SPAC13G7.12c, Choline kinase, Schizosaccharomyces pombe [Q10276]

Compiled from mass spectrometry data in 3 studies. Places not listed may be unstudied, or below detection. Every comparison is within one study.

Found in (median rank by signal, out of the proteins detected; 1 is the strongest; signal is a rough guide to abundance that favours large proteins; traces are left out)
• cultured cells; rank 1700 of 3600 (1 study)

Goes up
• fission yeast p41-nmt1:slp1 cells grown in EMM | thiamine (6 h, slp1 repression) vs 0 h | 1.5× (n=4)

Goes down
• Schizosaccharomyces pombe whole-cell lysates | phosphate-free medium for 4 h vs before starvation | 1.5×
• Schizosaccharomyces pombe whole-cell lysates | phosphate-free medium for 8 h vs before starvation | 2.2×
• Schizosaccharomyces pombe whole-cell lysates | phosphate-free medium for 12 h vs before starvation | 2.4×
• Schizosaccharomyces pombe whole-cell lysates | phosphate-free medium for 24 h vs before starvation | 3.2×